Title: Androstenedione

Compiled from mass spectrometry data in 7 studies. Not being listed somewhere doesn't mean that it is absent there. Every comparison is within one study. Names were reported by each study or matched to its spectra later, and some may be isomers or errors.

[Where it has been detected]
* blood serum (Mus musculus) [2 studies]
* skin (Homo sapiens) [1 study]
* blood (Homo sapiens) [1 study]
* blood plasma (Homo sapiens) [1 study]
* urine (Homo sapiens) [1 study]
* feces (Mus musculus) [1 study]
* extensor digitorum longus muscle (Mus musculus) [1 study]
* soleus muscle (Mus musculus) [1 study]
* liver (Rattus norvegicus) [1 study]

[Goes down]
* feces of female C57BL/6J mice bearing subcutaneous tumors | grain-based chow vs low-fiber purified diet, both with anti-PD-1 | 2.1-fold (n=6)